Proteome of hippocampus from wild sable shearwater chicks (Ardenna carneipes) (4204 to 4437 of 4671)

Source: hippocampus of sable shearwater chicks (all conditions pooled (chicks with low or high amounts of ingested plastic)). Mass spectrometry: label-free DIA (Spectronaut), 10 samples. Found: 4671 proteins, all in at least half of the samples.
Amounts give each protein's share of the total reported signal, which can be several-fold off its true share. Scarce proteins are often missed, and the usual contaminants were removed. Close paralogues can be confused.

MAM domain-containing glycosylphosphatidylinositol anchor protein 2, partial (XP_009571211.1): 9.1 ppm; teneurin-4-like, partial (XP_009581059.1): 9.1 ppm; probable cation-transporting ATPase 13A2, partial (XP_009584394.1): 9.1 ppm; Transmembrane and coiled-coil domains protein 1, partial (KFW00997.1): 9.1 ppm; Protein dopey-2 (KFW08533.1): 9.1 ppm; RNA-binding protein Raly-like (XP_009584528.1): 9.1 ppm; Syntabulin, partial (KFV93184.1): 9 ppm; Survival of motor neuron-related-splicing factor 30, partial (KFV95064.1): 9 ppm.
Uncharacterized protein C18orf8, partial (KFW01788.1): 9 ppm; nucleoprotein TPR, partial (XP_009571921.1): 9 ppm; lipoyl synthase, mitochondrial (XP_009573629.1): 9 ppm; Plasminogen, partial (KFV99588.1): 9 ppm; Na(+)/H(+) exchange regulatory cofactor NHE-RF1, partial (KFW12405.1): 9 ppm; multidrug resistance protein 1-like, partial (XP_009582271.1): 8.9 ppm; Carbonic anhydrase-related protein, partial (KFW06933.1): 8.9 ppm; hypothetical protein N327_00175, partial (KFV90384.1): 8.9 ppm.
BDNF/NT-3 growth factors receptor-like, partial (XP_009582849.1): 8.9 ppm; NF-kappa-B inhibitor-interacting Ras-like 1 (KFW07226.1): 8.9 ppm; PACRG-like, partial (KFV89306.1): 8.9 ppm; LOW QUALITY PROTEIN: BTB/POZ domain-containing protein 10 (XP_009578264.1): 8.9 ppm; UPF0568 protein C14orf166, partial (KFV97219.1): 8.9 ppm; DmX-like 2, partial (KFW11106.1): 8.9 ppm; CAP-Gly domain-containing linker protein 4-like, partial (XP_009580470.1): 8.9 ppm; methylosome protein 50, partial (XP_009575036.1): 8.8 ppm.
reticulon-4 receptor-like 1, partial (XP_009571318.1): 8.8 ppm; UPF0668 protein C10orf76 (KFW05564.1): 8.8 ppm; ADP-ribosylation factor-binding protein GGA3, partial (KFW06798.1): 8.8 ppm; Collagen alpha-2(VI) chain, partial (KFV92931.1): 8.7 ppm; Baculoviral IAP repeat-containing protein 6, partial (KFW06324.1): 8.7 ppm; T-complex protein 11-like 1, partial (KFW12571.1): 8.7 ppm; hypothetical protein N327_10964, partial (KFV94902.1): 8.7 ppm; mevalonate kinase, partial (XP_009570847.1): 8.7 ppm.
Serine/threonine-protein kinase TBK1 (KFV93381.1): 8.7 ppm; target of rapamycin complex 2 subunit MAPKAP1-like (XP_009576380.1): 8.7 ppm; LOW QUALITY PROTEIN: protocadherin-19, partial (XP_009583509.1): 8.7 ppm; transportin-1-like, partial (XP_009585248.1): 8.7 ppm; Regucalcin (KFW11293.1): 8.7 ppm; ATP-dependent (S)-NAD(P)H-hydrate dehydratase, partial (KFW08975.1): 8.7 ppm; Epoxide hydrolase 1, partial (KFW01437.1): 8.7 ppm; cGMP-specific 3',5'-cyclic phosphodiesterase, partial (KFW09270.1): 8.6 ppm.
Synergin gamma, partial (KFV96448.1): 8.6 ppm; Syntaxin-17, partial (KFV99257.1): 8.6 ppm; BMP/retinoic acid-inducible neural-specific protein 3, partial (XP_009572758.1): 8.6 ppm; transmembrane 9 superfamily member 2-like, partial (XP_009583970.1): 8.6 ppm; galectin-related protein (XP_009575438.1): 8.6 ppm; MAP7 domain-containing protein 3, partial (XP_009570591.1): 8.6 ppm; PTB domain-containing engulfment adapter protein 1, partial (KFV95937.1): 8.6 ppm; Pleckstrin, partial (KFW05635.1): 8.6 ppm.
Porphobilinogen deaminase, partial (KFW03703.1): 8.5 ppm; Protein disulfide-isomerase A5, partial (KFW09396.1): 8.5 ppm; Very long-chain acyl-CoA synthetase, partial (KFV89689.1): 8.5 ppm, seen in 9 of 10; Neuroendocrine convertase 2, partial (KFW05334.1): 8.5 ppm; Protein FAM114A2 (KFW00607.1): 8.5 ppm; vacuolar protein sorting-associated protein 13D-like, partial (XP_009578130.1): 8.5 ppm; Serine/threonine-protein kinase SMG1, partial (KFV92310.1): 8.5 ppm; Zinc finger RNA-binding protein, partial (KFW01260.1): 8.5 ppm.
Sphingomyelin phosphodiesterase 4, partial (KFW11750.1): 8.5 ppm; F-box/SPRY domain-containing protein 1, partial (XP_009582187.1): 8.5 ppm; Nucleobindin-2 (KFW00258.1): 8.5 ppm; 7-methylguanosine phosphate-specific 5'-nucleotidase, partial (KFW01552.1): 8.4 ppm; Aryl hydrocarbon receptor nuclear translocator 2, partial (KFW03253.1): 8.4 ppm; putative dolichyl pyrophosphate Glc1Man9GlcNAc2 alpha-1,3-glucosyltransferase, partial (KFW02556.1): 8.4 ppm; Retinoblastoma-binding protein 5, partial (KFW11532.1): 8.4 ppm; Protein wntless, partial (KFW10930.1): 8.4 ppm.
Prothrombin (KFV96752.1): 8.3 ppm; neurofascin-like (XP_009574655.1): 8.3 ppm; parafibromin, partial (XP_009580076.1): 8.3 ppm; Importin-13, partial (KFV99711.1): 8.3 ppm; LOW QUALITY PROTEIN: eukaryotic translation initiation factor 2D (XP_009575382.1): 8.3 ppm; Zinc finger protein 622 (KFW02129.1): 8.3 ppm; LOW QUALITY PROTEIN: probable 28S rRNA (cytosine(4447)-C(5))-methyltransferase (XP_009571056.1): 8.2 ppm; tyrosine-protein phosphatase non-receptor type 4, partial (XP_009573963.1): 8.2 ppm.
Integrin alpha-V, partial (KFV98691.1): 8.2 ppm; UHRF1-binding protein 1-like, partial (KFW01989.1): 8.2 ppm; Nuclear receptor-binding protein, partial (KFV94184.1): 8.2 ppm; agrin-like, partial (XP_009571007.1): 8.2 ppm; C-type lectin domain family 2 member E-like (XP_009578448.1): 8.2 ppm, seen in 9 of 10; putative phospholipid-transporting ATPase IG, partial (KFV92367.1): 8.2 ppm; hypothetical protein N327_10386, partial (KFV96997.1): 8.1 ppm; sorting nexin-9, partial (XP_009581434.1): 8.1 ppm.
A-kinase anchor protein 2, partial (KFV99162.1): 8.1 ppm; sprouty-related, EVH1 domain-containing protein 1 isoform X1 (XP_009585192.1): 8.1 ppm; Ganglioside-induced differentiation-associated protein 2 (KFW10714.1): 8.1 ppm; glutathione peroxidase 1, partial (XP_009570633.1): 8.1 ppm; Rap1 GTPase-activating protein 1, partial (KFV94199.1): 8.1 ppm; RNA-binding protein NOB1, partial (KFW11279.1): 8.1 ppm; Importin subunit alpha-6, partial (KFW07724.1): 8 ppm; hypothetical protein N327_00181 (KFV95669.1): 8 ppm.
Mitogen-activated protein kinase 14, partial (KFV90584.1): 8 ppm; LOW QUALITY PROTEIN: von Willebrand factor-like, partial (XP_009576588.1): 8 ppm; hypothetical protein N327_00282, partial (KFV89595.1): 8 ppm; ATP-binding cassette sub-family B member 9, partial (KFV93377.1): 8 ppm; LMBR1 domain-containing protein 2, partial (KFV99622.1): 8 ppm; PH and SEC7 domain-containing protein 1, partial (KFW03125.1): 8 ppm; estradiol 17-beta-dehydrogenase 11-like, partial (XP_009584612.1): 8 ppm; alpha/beta hydrolase domain-containing protein 14B isoform X1 (XP_009577258.1): 8 ppm.
Rho GTPase-activating protein 22, partial (KFW03562.1): 8 ppm; golgin subfamily B member 1-like, partial (XP_009586558.1): 8 ppm; hypothetical protein N327_06050, partial (KFW06485.1): 7.9 ppm; COP9 signalosome complex subunit 7b (KFW02808.1): 7.9 ppm; Glutamate receptor ionotropic, delta-1, partial (KFW10273.1): 7.9 ppm; Leiomodin-1, partial (KFV96767.1): 7.9 ppm, seen in 9 of 10; Methylthioribulose-1-phosphate dehydratase, partial (KFW01356.1): 7.9 ppm; Major facilitator superfamily domain-containing protein 6, partial (KFW07886.1): 7.9 ppm.
LOW QUALITY PROTEIN: aspartate beta-hydroxylase domain-containing protein 2-like, partial (XP_009579474.1): 7.9 ppm; Mitogen-activated protein kinase kinase kinase 5, partial (KFW05012.1): 7.9 ppm; exocyst complex component 4-like, partial (XP_009578019.1): 7.9 ppm; LOW QUALITY PROTEIN: protein unc-80 homolog, partial (XP_009584950.1): 7.8 ppm; cleavage stimulation factor subunit 3 (XP_009584558.1): 7.8 ppm; ubiquitin-protein ligase E3C-like, partial (XP_009585906.1): 7.8 ppm; LOW QUALITY PROTEIN: probable ATP-dependent RNA helicase DDX20, partial (XP_009581450.1): 7.8 ppm; sister chromatid cohesion protein PDS5 homolog B-like (XP_009571207.1): 7.8 ppm.
Lysosome-associated membrane glycoprotein 1, partial (KFW02022.1): 7.8 ppm; Katanin p60 ATPase-containing subunit A-like 2 (KFV95007.1): 7.8 ppm; ral GTPase-activating protein subunit beta-like, partial (XP_009575299.1): 7.8 ppm; Mast/stem cell growth factor receptor Kit (KFV95277.1): 7.8 ppm; Transmembrane and TPR repeat-containing protein 1, partial (KFW06964.1): 7.8 ppm; TraB domain-containing protein, partial (KFV99173.1): 7.7 ppm; Transcription elongation factor B polypeptide 1, partial (KFV97200.1): 7.7 ppm; LOW QUALITY PROTEIN: interferon-induced protein with tetratricopeptide repeats 5-like (XP_009580059.1): 7.7 ppm, seen in 8 of 10.
antithrombin-III (XP_009576542.1): 7.7 ppm; Ashwin, partial (KFV92424.1): 7.7 ppm; junctophilin-1-like, partial (XP_009575630.1): 7.7 ppm; Ran-binding protein 3, partial (KFV92029.1): 7.7 ppm; Prickle-like 1 (KFW11942.1): 7.7 ppm; Four and a half LIM domains protein 2, partial (KFV92425.1): 7.6 ppm; TGF-beta-activated kinase 1 and MAP3K7-binding protein 1, partial (KFW03573.1): 7.6 ppm; Cellular retinoic acid-binding protein 1, partial (KFV93956.1): 7.6 ppm.
Nucleolar protein 16, partial (KFW03587.1): 7.6 ppm; STE20-related kinase adapter protein alpha isoform X1 (XP_009583006.1): 7.6 ppm; Transportin-3, partial (KFW00666.1): 7.6 ppm; trifunctional purine biosynthetic protein adenosine-3-like, partial (XP_009584663.1): 7.6 ppm; B1 bradykinin receptor (XP_009574902.1): 7.6 ppm; SH2 domain-containing protein 3C, partial (XP_009584898.1): 7.6 ppm; RING finger protein 114, partial (KFV96995.1): 7.5 ppm; Ubiquitin-protein ligase E3B (KFW08114.1): 7.5 ppm.
Ribosomal protein S6 kinase alpha-2, partial (KFV98281.1): 7.5 ppm; UDP-glucuronic acid decarboxylase 1, partial (XP_009570384.1): 7.4 ppm; Membralin, partial (KFV96421.1): 7.4 ppm; Neutral cholesterol ester hydrolase 1, partial (KFV96314.1): 7.4 ppm; signal transducer and activator of transcription 1-alpha/beta (XP_009576538.1): 7.3 ppm; tRNA pseudouridine synthase-like 1, partial (KFV92152.1): 7.3 ppm; Junctional adhesion molecule C, partial (KFV89496.1): 7.3 ppm; lysosomal-trafficking regulator (XP_009579105.1): 7.3 ppm.
phosphatidylinositol 3,4,5-trisphosphate-dependent Rac exchanger 1 protein-like, partial (XP_009585208.1): 7.3 ppm; Kynurenine--oxoglutarate transaminase 1 (KFW01456.1): 7.2 ppm; Paralemmin-2, partial (KFW04159.1): 7.2 ppm; N-acetyltransferase 10-like (XP_009579822.1): 7.2 ppm; RNA-binding protein 5, partial (KFW09542.1): 7.2 ppm; Alpha-catulin, partial (KFW12158.1): 7.2 ppm; Serine/threonine-protein kinase 24, partial (KFV93322.1): 7.2 ppm; LOW QUALITY PROTEIN: mitogen-activated protein kinase kinase kinase 12, partial (XP_009573471.1): 7.1 ppm.
Proteasome assembly chaperone 1, partial (KFW04171.1): 7.1 ppm; CTP synthase 2, partial (XP_009573733.1): 7.1 ppm; C-X-C chemokine receptor type 4, partial (KFV95013.1): 7.1 ppm; nuclear pore complex protein Nup153-like, partial (XP_009570841.1): 7.1 ppm; ephrin type-B receptor 3 (XP_009577650.1): 7.1 ppm; LOW QUALITY PROTEIN: tensin-3-like (XP_009585157.1): 7.1 ppm, seen in 9 of 10; Sarcolemmal membrane-associated protein, partial (KFW03871.1): 7.1 ppm; Ubiquitin carboxyl-terminal hydrolase 47, partial (KFV94019.1): 7.1 ppm.
Protein kinase C theta type, partial (KFV97637.1): 7.1 ppm; Noelin-3 (KFV93788.1): 7.1 ppm; LIM domain only protein 3, partial (KFW02466.1): 7 ppm, seen in 9 of 10; tropomyosin alpha-3 chain isoform X6 (XP_009579591.1): 7 ppm; Glucose-fructose oxidoreductase domain-containing protein 2, partial (KFW05272.1): 7 ppm; Protein tyrosine phosphatase type IVA 3, partial (KFW00002.1): 7 ppm; Glucocorticoid-induced transcript 1 protein, partial (KFW04562.1): 7 ppm; hypothetical protein N327_05941, partial (KFW04008.1): 7 ppm.
Store-operated calcium entry-associated regulatory factor, partial (KFV91377.1): 7 ppm; LOW QUALITY PROTEIN: dnaJ homolog subfamily C member 28 (XP_009571717.1): 7 ppm; hypothetical protein N327_01316, partial (KFV89545.1): 6.9 ppm; Transforming growth factor-beta-induced protein ig-h3, partial (KFW10976.1): 6.9 ppm; Leucine-rich repeat transmembrane neuronal protein 3, partial (KFW00302.1): 6.9 ppm; inter-alpha-trypsin inhibitor heavy chain H3 (XP_009580258.1): 6.9 ppm; pyroglutamyl-peptidase 1, partial (XP_009573606.1): 6.9 ppm; Solute carrier family 13 member 5, partial (KFW10256.1): 6.9 ppm.
Guanine nucleotide exchange factor DBS, partial (KFW00366.1): 6.8 ppm; Protein prune 2, partial (KFW07090.1): 6.8 ppm; Bardet-Biedl syndrome 4 protein (XP_009586437.1): 6.8 ppm; Protein FAM131B (KFW04985.1): 6.8 ppm; transient receptor potential cation channel subfamily M member 3-like, partial (XP_009586373.1): 6.8 ppm; RNA-binding protein 27, partial (KFV97626.1): 6.8 ppm; bifunctional coenzyme A synthase, partial (XP_009579064.1): 6.8 ppm; Tumor necrosis factor alpha-induced protein 8, partial (KFV94193.1): 6.8 ppm.
peroxisomal acyl-coenzyme A oxidase 2 (XP_009575432.1): 6.7 ppm; kappa-type opioid receptor (XP_009574217.1): 6.7 ppm; Unconventional myosin-Id, partial (KFV93768.1): 6.7 ppm; rho guanine nucleotide exchange factor 12-like, partial (XP_009585770.1): 6.7 ppm; gamma-tubulin complex component 3-like, partial (XP_009577403.1): 6.7 ppm; 5'-AMP-activated protein kinase subunit beta-1 isoform X1 (XP_009580034.1): 6.7 ppm; Teneurin-1, partial (KFW09580.1): 6.7 ppm; E3 ubiquitin-protein ligase UBR3-like, partial (XP_009584942.1): 6.6 ppm.
Serine incorporator 1, partial (KFW04930.1): 6.6 ppm, seen in 9 of 10; Transcriptional repressor CTCF (KFW09459.1): 6.6 ppm; G protein-coupled receptor kinase 5-like, partial (XP_009583336.1): 6.6 ppm; UPF0501 protein KIAA1430-like, partial (XP_009577853.1): 6.6 ppm; Integral membrane protein 2C, partial (KFW04823.1): 6.6 ppm; Niemann-Pick C1 protein, partial (KFW01787.1): 6.6 ppm; Choline transporter-like 1, partial (KFW08521.1): 6.5 ppm; BMP-2-inducible protein kinase (XP_009572047.1): 6.5 ppm.
Helicase-like transcription factor, partial (KFV90864.1): 6.5 ppm; Vacuolar protein sorting-associated protein 41, partial (KFW07393.1): 6.5 ppm; LOW QUALITY PROTEIN: 1-phosphatidylinositol 3-phosphate 5-kinase-like, partial (XP_009578775.1): 6.5 ppm; E3 ubiquitin-protein ligase AMFR, partial (KFV93422.1): 6.5 ppm; Cytochrome P450 3A24, partial (KFW07716.1): 6.4 ppm; intron-binding protein aquarius, partial (XP_009581228.1): 6.4 ppm; TBC1 domain family member 4, partial (KFW09347.1): 6.4 ppm; hypothetical protein N327_04090, partial (KFW07494.1): 6.4 ppm.
Nucleosome-remodeling factor subunit BPTF, partial (KFW03043.1): 6.4 ppm, seen in 9 of 10; Phosphatidylinositol 4-kinase beta, partial (KFW02650.1): 6.3 ppm; Glucose-induced degradation protein 8 (KFV95464.1): 6.3 ppm; Methyltransferase-like 13, partial (KFV99806.1): 6.3 ppm; pleckstrin homology-like domain family B member 2, partial (XP_009584534.1): 6.3 ppm; beta-chimaerin-like, partial (XP_009577938.1): 6.3 ppm; SLIT-ROBO Rho GTPase-activating protein 1-like, partial (XP_009582797.1): 6.2 ppm; Golgin subfamily A member 5, partial (KFV90626.1): 6.2 ppm.
Ran-binding protein 10, partial (KFW07313.1): 6.2 ppm; Dipeptidyl peptidase 8, partial (KFW03442.1): 6.2 ppm; Serine/threonine-protein kinase D1, partial (KFW05624.1): 6.2 ppm; RNA polymerase II-associated protein 1, partial (KFW00749.1): 6.2 ppm; Type 2 phosphatidylinositol 4,5-bisphosphate 4-phosphatase, partial (KFW12284.1): 6.2 ppm; LOW QUALITY PROTEIN: sorting nexin-33, partial (XP_009572632.1): 6.2 ppm; Calcium homeostasis endoplasmic reticulum protein, partial (KFV89513.1): 6.2 ppm; C-Jun-amino-terminal kinase-interacting protein 3, partial (KFW12276.1): 6.1 ppm.
SPARC-related modular calcium-binding protein 1, partial (KFV97417.1): 6.1 ppm; Ubiquitin-associated protein 2, partial (KFW08081.1): 6.1 ppm; NADH dehydrogenase (KFW00805.1): 6.1 ppm; Pro-cathepsin H, partial (KFW07925.1): 6.1 ppm; activating signal cointegrator 1 complex subunit 1 (XP_009585786.1): 6.1 ppm; putative pre-mRNA-splicing factor ATP-dependent RNA helicase DHX15, partial (XP_009581389.1): 6.1 ppm; LOW QUALITY PROTEIN: TATA-binding protein-associated factor 172, partial (XP_009570787.1): 6.1 ppm; Ribosomal L1 domain-containing protein 1, partial (KFW10737.1): 6.1 ppm.
RNA-binding Raly-like protein, partial (XP_009571603.1): 6 ppm; importin-5-like, partial (XP_009585912.1): 6 ppm.